## Proteins co-purifying with SPOROCYTELESS-GFP from nuclei of synchronized Arabidopsis thaliana inflorescences (rows 1–204 of 613)

SPOROCYTELESS/NOZZLE (SPL/NZZ) is the transcriptional regulator required for the megaspore mother cell, the precursor of the female germline, to form in the Arabidopsis ovule. A GFP-tagged SPL expressed from its own promoter was combined with an inducible AP1-GR ap1 cal line, in which induction triggers synchronized flower development, so that inflorescences 9 days after induction carry many ovules at the stages before and around megaspore mother cell formation. Nuclei were isolated from these inflorescences and SPL-GFP complexes were pulled down with anti-GFP beads. The pull-downs are compared with the nuclear extract taken before immunoprecipitation, so enrichment marks proteins that co-purify with the bait, not changes in abundance.

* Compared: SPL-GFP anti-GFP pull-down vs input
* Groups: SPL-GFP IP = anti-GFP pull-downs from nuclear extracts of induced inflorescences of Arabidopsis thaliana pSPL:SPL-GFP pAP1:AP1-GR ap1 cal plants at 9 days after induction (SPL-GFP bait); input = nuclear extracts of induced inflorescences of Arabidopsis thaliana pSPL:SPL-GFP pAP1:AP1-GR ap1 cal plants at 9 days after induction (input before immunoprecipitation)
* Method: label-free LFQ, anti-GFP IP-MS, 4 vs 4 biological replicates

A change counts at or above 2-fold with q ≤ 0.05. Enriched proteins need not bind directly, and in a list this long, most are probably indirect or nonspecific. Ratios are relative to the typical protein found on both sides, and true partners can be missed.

Of 2462 proteins tested, 613 were enriched.

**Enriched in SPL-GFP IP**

| gene | accession | description | factor | q |
| --- | --- | --- | --- | --- |
| At2g20490 | Q93XX8 | H/ACA ribonucleoprotein complex subunit 3-like protein | 2900x | 2e-07 |
| MUL3.6 | Q9LU74 | AT5g57120/MUL3_6 | 1500x | 2e-06 |
| At3g25940 | Q9LU97 | DNA-directed RNA polymerase subunit | 250x | 4e-06 |
| At5g08180 | Q9LEY9 | H/ACA ribonucleoprotein complex subunit 2-like protein | 140x | 4e-08 |
| SPL | O81836 | Protein SPOROCYTELESS | 140x | 2e-05 |
| At3g03920 | Q8VZT0 | Putative H/ACA ribonucleoprotein complex subunit 1-like protein 1 | 130x | 9e-08 |
| At4g21520 | Q8H1R6 | Transducin/WD40 repeat-like superfamily protein | 120x | 2e-07 |
| PEG9 | Q9LXG7 | Galactose mutarotase | 110x | 8e-05 |
| MED32 | Q84VW5 | Mediator of RNA polymerase II transcription subunit 32 | 110x | 1e-06 |
| UBA1B | Q9SHZ5 | UBP1-associated proteins 1B | 100x | 4e-05 |
| RPC14 | A8MRK9 | RNApolymerase 14 kDa subunit | 73x | 0.0002 |
| At1g06500 | Q8VY54 | AT1G06500 protein | 68x | 5e-06 |
| NRPB12 | Q9FLM8 | DNA-directed RNA polymerases II, IV and V subunit 12 | 60x | 0.0001 |
| At5g20160 | F4K455 | Ribosomal protein L7Ae/L30e/S12e/Gadd45 family protein | 58x | 4e-08 |
| MEE21 | Q8L8C2 | PIN domain-like family protein | 53x | 2e-07 |
| PRMT13 | Q84W92 | Probable histone-arginine methyltransferase 1.3 | 47x | 9e-08 |
| KIN7N/KIN7O | Q9S7P3 | Kinesin-like protein KIN-7N | 45x | 2e-06 |
| AUL1 | Q9FWS1 | Auxilin-like protein 1 | 44x | 2e-06 |
| At5g42060 | Q9FHX8 | Mediator-associated protein 3 | 43x | 4e-05 |
| At2g23930 | O82221 | Probable small nuclear ribonucleoprotein G | 40x | 3e-05 |
| DDL | Q8W4D8 | FHA domain-containing protein DDL | 32x | 0.0005 |
| MBK5.18 | F4KAT5 | Zinc ion binding / DNA binding protein | 31x | 0.0006 |
| At1g19485 | F4HP69 | Transducin/WD40 repeat-like superfamily protein | 31x | 0.0004 |
| NOV | F4JTS8 | Protein NO VEIN | 30x | 9e-06 |
| At3g21810 | Q93XW7 | Zinc finger CCCH domain-containing protein 40 | 28x | 3e-06 |
| UXS1 | Q8VZC0 | UDP-glucuronic acid decarboxylase 1 | 28x | 0.0001 |
| At5g49555 | F4K658 | Pyridine nucleotide-disulfide oxidoreductase domain-containing protein 2 | 27x | 2e-06 |
| MSI4 | O22607 | WD-40 repeat-containing protein MSI4 | 23x | 7e-07 |
| At4g23670 | Q9SUR0 | AT4G23670 protein | 22x | 8e-06 |
| At1g24050 | Q8L466 | At1g24050/T23E23_11 | 22x | 3e-05 |
| RBM25 | Q8VY15 | RNA-binding motif protein 25 | 22x | 7e-07 |
| At1g29320 | A0A1P8AW47 | Transducin/WD40 repeat-like superfamily protein | 22x | 9e-08 |
| WDR5B | Q9SY00 | COMPASS-like H3K4 histone methylase component WDR5B | 21x | 0.0003 |
| At4g27740 | Q2V3E2 | Protein yippee-like At4g27740 | 18x | 0.0003 |
| EBP2 | Q9LUJ5 | Probable rRNA-processing protein EBP2 homolog | 18x | 1e-07 |
| EIF6-2 | Q9M060 | Eukaryotic translation initiation factor 6-2 | 18x | 7e-07 |
| At5g02240 | Q94EG6 | Uncharacterized protein At5g02240 | 17x | 0.0006 |
| RPL22B | Q9M9W1 | Large ribosomal subunit protein eL22z | 16x | 4e-07 |
| At2g37230 | Q9ZUU3 | Large ribosomal subunit protein mL102 (rPPR5) | 16x | 2e-06 |
| RPP3A | Q9SVZ6 | Large ribosomal subunit protein P3z | 14x | 6e-07 |
| RPL24C | O22165 | Probable ribosome biogenesis protein RLP24 | 14x | 5e-07 |
| NRPB9A | Q6NLH0 | DNA-directed RNA polymerases II, IV and V subunit 9A | 14x | 1e-06 |
| CYP18-4 | Q42406 | Peptidyl-prolyl cis-trans isomerase CYP18-4 | 13x | 6e-05 |
| T32M21_200 | Q9LZ65 | AT5g04600/T32M21_200 | 13x | 2e-07 |
| HAKAI | Q9LFC0 | E3 ubiquitin-protein ligase HAKAI homolog | 13x | 2e-06 |
| RBG7 | Q03250 | Glycine-rich RNA-binding protein 7 | 13x | 1e-05 |
| _type_I_cytoskeletal_16 | _type_I_cytoskeletal_16 |  | 13x | 0.005 |
| At5g64680 | F4KF27 | Mediator-associated protein 2 | 12x | 2e-05 |
| ATS3A | Q681K2 | Embryo-specific protein ATS3A | 12x | 5e-07 |
| CYP19-2 | Q9SKQ0 | Peptidyl-prolyl cis-trans isomerase CYP19-2 | 12x | 4e-05 |
| At1g10640 | F4I5U6 | Pectin lyase-like superfamily protein | 12x | 4e-05 |
| RPL22C | Q9FE58 | Large ribosomal subunit protein eL22y | 12x | 7e-07 |
| SBT1.2 | O64495 | Subtilisin-like protease SBT1.2 | 11x | 2e-05 |
| CYP23 | Q8LDR3 | Peptidyl-prolyl cis-trans isomerase CYP23 | 11x | 8e-05 |
| At4g22740 | Q940N4 | AT4g22740/T12H17_130 | 11x | 2e-05 |
| At3g15680 | Q9LW11 | At3g15680 | 11x | 2e-05 |
| MVP7.5 | Q94AH2 | Transducin/WD40 repeat-like superfamily protein | 11x | 1e-05 |
| MZA15.26 | Q9LUK6 | At5g46840 | 10x | 8e-07 |
| _type_I_cytoskeletal_9 | _type_I_cytoskeletal_9 |  | 10x | 0.001 |
| ADF3 | Q9ZSK4 | Actin-depolymerizing factor 3 | 10x | 2e-05 |
| MED6 | F4IXJ7 | Mediator of RNA polymerase II transcription subunit 6 | 10x | 2e-05 |
| At1g60640 | F4HPX2 | Stress response protein | 10x | 1e-06 |
| At1g27430 | F4HSW8 | GYF domain-containing protein | 10x | 0.0002 |
| WDR12 | Q9LF27 | Ribosome biogenesis protein WDR12 homolog | 10x | 1e-06 |
| At3g24080 | F4J5D3 | KRR1 family protein | 10x | 8e-06 |
| At5g18180 | Q9FK53 | H/ACA ribonucleoprotein complex subunit 1-like protein 2 | 10x | 9e-05 |
| MIF21.13 | F4K087 | Rrp15p protein | 9.9x | 9e-07 |
| At3g13940 | Q9LVK6 | DNA binding / DNA-directed RNA polymerase | 9.7x | 7e-06 |
| SBT1.6 | O49607 | Subtilisin-like protease SBT1.6 | 9.3x | 5e-07 |
| At4g14342 | P58728 | Uncharacterized protein At4g14342 | 9.2x | 1e-05 |
| At1g23280 | F4I4Q1 | Protein MAK16 homolog | 9.2x | 2e-05 |
| CSP3 | Q94C69 | Cold shock domain-containing protein 3 | 9x | 7e-05 |
| FTSH11 | Q9FGM0 | ATP-dependent zinc metalloprotease FTSH 11, chloroplastic/mitochondrial | 8.8x | 2e-06 |
| SCI1 | Q8GWY0 | Style cell-cycle inhibitor 1 | 8.7x | 2e-05 |
| NLE1 | Q9FLX9 | Notchless protein homolog | 8.6x | 1e-05 |
| ROS3 | Q9FGT1 | Protein REPRESSOR OF SILENCING 3 | 8.6x | 3e-06 |
| At2g31410 | Q9SIC8 | Coiled-coil domain-containing protein 86 | 8.6x | 3e-06 |
| RPL36A | O80929 | Large ribosomal subunit protein eL36z | 8.5x | 1e-05 |
| HTD1 | Q9ZUN8 | Protein HEAT STRESS TOLERANT DWD 1 | 8.4x | 9e-05 |
| At3g15090 | Q9LK96 | AT3g15090/K15M2_24 | 8.3x | 4e-05 |
| RZ1B | O22703 | Glycine-rich RNA-binding protein RZ1B | 8.2x | 7e-06 |
| MLP423 | Q93VR4 | MLP-like protein 423 | 8.2x | 3e-06 |
| RPP3B | Q9LVC9 | Large ribosomal subunit protein P3y | 8x | 3e-06 |
| PRXIIB | Q9XEX2 | Peroxiredoxin-2B | 8x | 2e-05 |
| At3g47120 | Q9SD61 | Zinc finger CCCH domain-containing protein 42 | 8x | 0.0003 |
| MED28 | Q9LFA5 | Mediator of RNA polymerase II transcription subunit 28 | 8x | 0.0007 |
| RPL21A/RPL21E | Q43291 | Large ribosomal subunit protein eL21z/eL21y | 7.8x | 1e-06 |
| At1g75560 | Q8GXC5 | DNA-binding protein | 7.8x | 2e-05 |
| _type_II_cytoskeletal_1 | _type_II_cytoskeletal_1 |  | 7.7x | 0.002 |
| _type_I_cytoskeletal_10 | _type_I_cytoskeletal_10 |  | 7.5x | 0.003 |
| MED22A | Q9SA42 | Mediator of RNA polymerase II transcription subunit 22a | 7.5x | 0.0002 |
| At1g08580 | Q9FRS7 | At1g08580 | 7.3x | 4e-06 |
| At1g08880/At1g54690 | O04848 | Probable histone H2AXa | 7.2x | 0.003 |
| RPS7A | Q9C514 | Small ribosomal subunit protein eS7z | 7.1x | 4e-05 |
| TRX3 | Q42403 | Thioredoxin H3 | 7x | 6e-05 |
| At3g56510 | Q6NM71 | At3g56510 | 6.9x | 0.0001 |
| RPL12C/RPL12A | P36212 | Large ribosomal subunit protein bL12cx | 6.9x | 4e-07 |
| RPP2E | Q9LUK2 | Large ribosomal subunit protein P2v | 6.8x | 0.02 |
| RHON1 | Q94K75 | Rho-N domain-containing protein 1, chloroplastic | 6.8x | 7e-06 |
| RH9 | Q9LUW6 | DEAD-box ATP-dependent RNA helicase 9, mitochondrial | 6.8x | 8e-06 |
| RPL21 | P51412 | Large ribosomal subunit protein bL21c | 6.6x | 1e-05 |
| RPP2A | P51407 | Large ribosomal subunit protein P2z | 6.6x | 4e-07 |
| AFC3 | P51568 | Serine/threonine-protein kinase AFC3 | 6.6x | 0.004 |
| RPL37B/RPL37C/RPL37A | Q43292 | Large ribosomal subunit protein eL37y | 6.5x | 2e-06 |
| TAF7 | B9DG24 | Transcription initiation factor TFIID subunit 7 | 6.4x | 5e-05 |
| At1g11240 | Q8W494 | Ribosomal RNA-processing protein | 6.4x | 0.0001 |
| RPP2C | Q9LH85 | Large ribosomal subunit protein P2x | 6.4x | 2e-06 |
| At1g07170/At2g30000 | Q0WMV8 | PHD finger-like domain-containing protein 5B | 6.4x | 9e-05 |
| MED4 | Q9LZ00 | Mediator of RNA polymerase II transcription subunit 4 | 6.3x | 3e-05 |
| At5g19960 | Q8RWF8 | Glycine-rich RNA-binding protein, putative | 6.3x | 0.001 |
| ARP2 | P22738 | Large ribosomal subunit protein uL3y | 6.3x | 4e-06 |
| MED9 | Q8RWA2 | Mediator of RNA polymerase II transcription subunit 9 | 6.3x | 0.001 |
| _type_II_cytoskeletal_2_epidermal | _type_II_cytoskeletal_2_epidermal |  | 6.2x | 0.003 |
| RPL24B | P38666 | Large ribosomal subunit protein eL24y | 6.2x | 4e-06 |
| RPP2B | Q9SLF7 | Large ribosomal subunit protein P2y | 6.1x | 0.003 |
| RPL36C | Q9LZ57 | Large ribosomal subunit protein eL36x | 6.1x | 9e-06 |
| NIFS1 | O49543 | Cysteine desulfurase, mitochondrial | 6x | 6e-06 |
| HSBP | Q8GW48 | Heat shock factor-binding protein | 6x | 5e-06 |
| MMN10.5 | F4JXC7 | DNA-binding protein | 6x | 0.0006 |
| AGL11 | Q38836 | Agamous-like MADS-box protein AGL11 | 5.9x | 0.005 |
| At1g01350/At5g06420 | Q8GX84 | Zinc finger CCCH domain-containing protein 1 | 5.9x | 0.0003 |
| HEN2 | Q9ZVW2 | DExH-box ATP-dependent RNA helicase DExH10 | 5.8x | 0.0004 |
| At2g37990 | Q9SH88 | Ribosome biogenesis regulatory protein homolog | 5.8x | 1e-05 |
| RPL26A | P51414 | Large ribosomal subunit protein uL24z | 5.8x | 2e-06 |
| HIS1-3 | P94109 | Histone H1 | 5.8x | 8e-05 |
| MPP10 | Q9FJY5 | M phase phosphoprotein 10 | 5.8x | 8e-06 |
| RDM16 | Q9C7E7 | Protein RDM16 | 5.7x | 2e-05 |
| MSI5 | Q9SU78 | WD-40 repeat-containing protein MSI5 | 5.7x | 0.0005 |
| RPL2-C | Q8VZU4 | Large ribosomal subunit protein uL2my, C-terminal part | 5.7x | 2e-05 |
| ZOP1 | Q7XA66 | Zinc finger protein ZOP1 | 5.7x | 0.002 |
| At3g50370 | A0A1I9LPZ1 | Uncharacterized protein | 5.7x | 1e-05 |
| F8L15_150 | Q9FT93 | KRR1 small subunit processome component | 5.7x | 1e-06 |
| F26K9_250 | Q9LZI3 | Plant invertase/pectin methylesterase inhibitor superfamily protein | 5.7x | 0.0001 |
| F9L11.1 | Q9MAQ7 | Location of EST 206I21T7, gb|N37185 | 5.6x | 8e-05 |
| At2g02880 | O80607 | Mucin-like protein | 5.6x | 2e-05 |
| DDI1 | Q1EBV4 | Protein DNA-DAMAGE INDUCIBLE 1 | 5.6x | 0.0004 |
| MHF15.12 | Q9FNH2 | Ribosome biogenesis protein NSA2 homolog | 5.6x | 1e-05 |
| BRIX1-2 | Q9C928 | Ribosome biogenesis protein BRX1 homolog 2 | 5.6x | 2e-05 |
| PES | Q9LYK7 | Pescadillo homolog | 5.5x | 3e-06 |
| GHR1 | C0LGQ9 | LRR receptor-like serine/threonine-protein kinase GHR1 | 5.5x | 0.0003 |
| RPL36B | Q9M352 | Large ribosomal subunit protein eL36y | 5.5x | 3e-06 |
| HIPP26 | Q9SZN7 | Heavy metal-associated isoprenylated plant protein 26 | 5.5x | 3e-06 |
| PATL6 | Q9SCU1 | Patellin-6 | 5.4x | 0.0004 |
| RPP1A | Q8LCW9 | Large ribosomal subunit protein P1w | 5.3x | 5e-07 |
| SEP1 | P29382 | Developmental protein SEPALLATA 1 | 5.3x | 2e-06 |
| CML13 | Q94AZ4 | Probable calcium-binding protein CML13 | 5.3x | 2e-06 |
| RPL13AD | Q9FKC0 | Large ribosomal subunit protein uL13w | 5.3x | 2e-05 |
| GRF5 | Q8L8A6 | Growth-regulating factor 5 | 5.3x | 0.001 |
| RPL14B | Q9T043 | Large ribosomal subunit protein eL14y | 5.3x | 1e-06 |
| RPL26B | Q9FJX2 | Large ribosomal subunit protein uL24y | 5.3x | 2e-05 |
| MHF15.13 | F4K3T5 | ARM repeat superfamily protein | 5.2x | 0.0003 |
| RRP7 | A0A1P8BGF0 | Ribosomal RNA-processing 7 protein | 5.2x | 2e-05 |
| IQD17 | F4JHN2 | Protein IQ-DOMAIN 17 | 5.2x | 5e-05 |
| rps15 | P56805 | Small ribosomal subunit protein uS15c | 5.2x | 3e-06 |
| SBT1.3 | Q9FLI4 | Subtilisin-like protease SBT1.3 | 5.2x | 1e-06 |
| CAM4/CAM1 | P0DH96 | Calmodulin-4 | 5.1x | 6e-05 |
| MED10B | F4HPA7 | Mediator of RNA polymerase II transcription subunit 10b | 5.1x | 0.003 |
| At3g07810 | F4JFN7 | RNA-binding (RRM/RBD/RNP motifs) family protein | 5.1x | 0.0005 |
| AG | P17839 | Floral homeotic protein AGAMOUS | 5.1x | 0.0001 |
| RPS11B | O65569 | Small ribosomal subunit protein uS17y | 5.1x | 1e-05 |
| JAL5 | Q9ZU23 | Jacalin-related lectin 5 | 5.1x | 0.01 |
| NUG2 | Q9C923 | Nuclear/nucleolar GTPase 2 | 5x | 2e-05 |
| ENY/GAF1/JKD | Q9LVQ7 | Zinc finger protein ENHYDROUS | 5x | 2e-05 |
| At1g50920 | Q9C6I8 | Nucleolar GTP-binding protein 1 | 5x | 5e-06 |
| RBL | Q0WVH0 | Protein REBELOTE | 5x | 1e-05 |
| SH3P3 | Q8L7W0 | SH3 domain-containing protein 3 | 5x | 7e-05 |
| MBP2C | Q9LEZ4 | Protein MICROTUBULE BINDING PROTEIN 2C | 5x | 0.0001 |
| RPL17 | Q9M385 | Large ribosomal subunit protein bL17c | 5x | 9e-07 |
| PDP3 | Q9FNE4 | PWWP domain-containing protein 3 | 4.9x | 1e-05 |
| At2g36720 | Q8RWG0 | Acyl-CoA N-acyltransferase with RING/FYVE/PHD-type zinc finger domain-containing protein | 4.9x | 0.0003 |
| TRL | Q84WU1 | polynucleotide adenylyltransferase | 4.9x | 0.0007 |
| At3g21100 | A0A1I9LQK5 | RNA-binding (RRM/RBD/RNP motifs) family protein | 4.9x | 0.003 |
| PPAN | Q9ASU7 | Peter Pan-like protein | 4.8x | 2e-06 |
| MORF2 | O22793 | Multiple organellar RNA editing factor 2, chloroplastic | 4.8x | 0.001 |
| RPL6A | Q9FZ76 | Large ribosomal subunit protein eL6z | 4.8x | 9e-06 |
| RD21B | Q9FMH8 | Probable cysteine protease RD21B | 4.8x | 0.0002 |
| PLDALPHA1 | Q38882 | Phospholipase D alpha 1 | 4.7x | 0.0005 |
| BAG7 | Q9LVA0 | BAG family molecular chaperone regulator 7 | 4.7x | 3e-06 |
| RPL13B | P41127 | Large ribosomal subunit protein eL13z | 4.7x | 5e-06 |
| PSRP5 | Q9LER7 | Large ribosomal subunit protein cL37 | 4.7x | 8e-06 |
| RPP1C | Q8LEQ0 | Large ribosomal subunit protein P1y | 4.6x | 3e-06 |
| PMI1 | Q9C8E6 | Protein PLASTID MOVEMENT IMPAIRED 1 | 4.6x | 0.0003 |
| GLL23 | Q8W4H8 | Inactive GDSL esterase/lipase-like protein 23 | 4.5x | 0.0006 |

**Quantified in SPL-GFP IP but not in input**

| gene | protein id | protein name | replicates detected |
| --- | --- | --- | --- |
| REC3 | F4HZK4 | Protein REDUCED CHLOROPLAST COVERAGE 3 | 4/4 |
| ACBP2 | Q9STP8 | Acyl-CoA-binding domain-containing protein 2 | 4/4 |
| TAO1 | Q9FI14 | Disease resistance protein TAO1 | 4/4 |
| UBA1C | O64571 | UBP1-associated proteins 1C | 4/4 |
| SEP2 | P29384 | Developmental protein SEPALLATA 2 | 4/4 |
| SH3P1 | Q9C865 | SH3 domain-containing protein 1 | 4/4 |
| GDP1 | Q940M0 | G-patch domain-containing protein 1 | 4/4 |
| SP1L3 | Q9S7P8 | Protein SPIRAL1-like 3 | 4/4 |
| UBP25 | Q9FPS2 | Ubiquitin carboxyl-terminal hydrolase 25 | 4/4 |
| At1g68580 | Q8L7Q0 | Agenet and bromo-adjacent homology (BAH) domain-containing protein | 4/4 |
| OTU11 | Q0V869 | OVARIAN TUMOR DOMAIN-containing deubiquitinating enzyme 11 | 4/4 |
| At1g78040 | Q8LD45 | Allergen, putative | 4/4 |
| At1g13920 | A0A1P8AQT9 | Remorin family protein | 4/4 |
| ARS1 | Q9M8S7 | Protein ABA AND ROS SENSITIVE 1 | 4/4 |
| DL4005W | Q84VW0 | Dynein light chain | 4/4 |
| NTP8 | F4JFF2 | Nucleotidyltransferase | 4/4 |
| At5g13590 | A0A1P8BET4 | Uncharacterized protein | 4/4 |
| MUSE1 | Q8RXF2 | E3 ubiquitin-protein ligase RMA | 4/4 |
| CYP86A2/CYP86A4 | O23066 | Cytochrome P450 86A2 | 4/4 |
| OS9 | Q8GWH3 | Protein OS-9 homolog | 4/4 |
| MSJ1.2 | Q9FMG6 | Dbj|BAA96220.1 | 4/4 |

The SPL bait itself is among the most strongly enriched proteins, together with nuclear machinery such as H/ACA small nucleolar ribonucleoprotein subunits, RNA polymerase subunits (NRPB12, RPC14) and Mediator components (MED32, Mediator-associated protein 3). The MADS-domain protein SEPALLATA 2 was detected only in the pull-downs, in line with SPL associating with floral MADS-domain complexes. Enrichment over input reflects co-purification and does not prove direct binding, and some hits, such as the chloroplast photosystem I subunit PSAN, are likely nonspecific carry-over.